Hypersensitive-induced response protein 3 (HIR3), Arabidopsis thaliana

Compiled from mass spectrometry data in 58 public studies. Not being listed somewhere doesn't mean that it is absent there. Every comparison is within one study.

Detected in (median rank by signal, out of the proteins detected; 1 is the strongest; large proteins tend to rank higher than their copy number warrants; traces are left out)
- root | no. 60 of 4800 (7 studies, 21 to 1200)
- leaf trichomes | no. 270 of 940 (1 study)
- seedling (Arabidopsis thaliana with Actinacidiphila bryophytorum) | no. 670 of 2400 (1 study)
- seedling (Arabidopsis thaliana with Actinacidiphila cocklensis) | no. 670 of 2400 (1 study)
- leaf epidermis (Arabidopsis thaliana with Fusarium graminearum) | no. 880 of 3600 (1 study)
- shoot | no. 1100 of 4400 (5 studies, 31 to 2700)
- whole plant | no. 1200 of 4600 (5 studies, 360 to 1800)
- leaf epidermis | no. 1200 of 3700 (1 study)
- leaf | no. 1200 of 3100 (7 studies, 430 to 1900)
- rosette | no. 1700 of 4600 (2 studies, 1400 to 1900)
- seedling | no. 1600 of 3900 (16 studies, middle half 1300 to 1600)
- cultured cells | no. 2900 of 5100 (2 studies, 1600 to 4200)

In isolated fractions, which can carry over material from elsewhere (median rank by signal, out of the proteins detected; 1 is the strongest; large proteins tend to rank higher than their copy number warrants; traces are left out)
- root, plasma membrane | no. 40 of 4800 (1 study)
- leaf, lipid droplets | no. 11 of 140 (1 study)
- leaf nuclei, nuclear extract | no. 110 of 1600 (1 study)
- leaf, membranes | no. 230 of 2000 (2 studies, 200 to 260)
- leaf, Golgi apparatus | no. 210 of 730 (1 study)
- leaf, cell wall | no. 530 of 2300 (1 study)
- cultured cells, clathrin-coated vesicles | no. 700 of 3400 (1 study)
- chloroplasts | no. 880 of 3700 (1 study)

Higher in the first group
- leaves of mature rosette of Arabidopsis thaliana | ciaf1-1 mutant vs wild type Col-0 | 1.5x (n=2)
- leaves of Arabidopsis thaliana plants | hypk-1 mutant vs wild type | 1.9x (n=3)
- leaves of Arabidopsis thaliana plants | hypk-3 mutant vs wild type | 1.8x (n=3)
- leaves of Arabidopsis thaliana | amiNAA10 knockdown vs wild type | 2.3x (n=3)
- leaves of 28-day-old Arabidopsis thaliana plants | pNHP1 line vs wild type | 4.8x (n=3)
- leaves of 28-day-old Arabidopsis thaliana plants | pNHP2 line vs wild type | 5.5x (n=3)
- 12-day-old Arabidopsis thaliana seedlings | snap33-1 mutant vs wild type | 1.6x (n=3)
- 15-day-old Arabidopsis thaliana Col-0 seedlings grown on MS agar with 1% sucrose | cycloheximide (24 h) vs no cycloheximide (24 h), wild type | 2x (n=5)
- whole Arabidopsis thaliana plants | var1-1 mutant vs wild type, under cold stress at 12 °C | 5.1x (n=3)
- Arabidopsis thaliana Col-0 plants | carbon starvation vs control with carbon | 1.8x (n=4)
- Arabidopsis thaliana plants | carbon starvation vs control with carbon, in atg5 knockout | 1.6x (n=4)
- Arabidopsis thaliana plants | nitrogen starvation vs control with nitrogen, in atg5 knockout | 1.8x (n=4)

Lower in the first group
- Arabidopsis thaliana suspension cell cultures | phosphate vs phosphate-starved | 2.1x (n=4)
- Arabidopsis thaliana suspension cell cultures | phosphite vs phosphate-starved | 2x (n=4)
- whole seedlings of Arabidopsis thaliana Col-0 grown 3 days in the dark | 72 h white light vs 0 h (etiolated) | 1.7x (n=3)
- whole seedlings of Arabidopsis thaliana Col-0 grown 3 days in the dark | 96 h white light vs 0 h (etiolated) | 1.8x (n=3)
- seedlings of Arabidopsis thaliana Col-0 | 150 mM NaCl for 2 days vs untreated, in Col-0 | 2.3x (n=3)
- shoots of Arabidopsis thaliana seedlings | 48 h phosphate resupply vs continued phosphate starvation | 2.3x (n=4)

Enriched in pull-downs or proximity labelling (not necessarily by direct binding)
- GFP-trap pull-downs from rosette leaves of Arabidopsis thaliana 6 h after Pf0-1 avrRps4 infiltration | YFP-PAD4 pull-down vs YFP alone | 4x (n=4)
- click-enriched newly synthesized proteins from Arabidopsis thaliana seedlings | AHA-labelled click enrichment vs no-AHA control | 2.4x (n=4)
- streptavidin pull-downs from biotin-treated rhm1-1 mutant seedlings expressing TurboID-YFP-LTI6b vs streptavidin pull-downs from biotin-treated rhm1-1 mutant seedlings without TurboID construct | TurboID-YFP-LTI6b pull-down vs untagged rhm1-1 background | 4.1x (n=3)
- streptavidin pull-downs of biotinylated proteins from Arabidopsis thaliana seedlings expressing TurboID | ERC1-TurboID pull-down vs TurboID alone | 3.6x (n=3)
- anti-GFP pull-downs from 3-week-old Arabidopsis thaliana plants | AtMC3-GFP pull-down vs wild-type (no GFP) pull-down, both well-watered | 4.8x (n=4)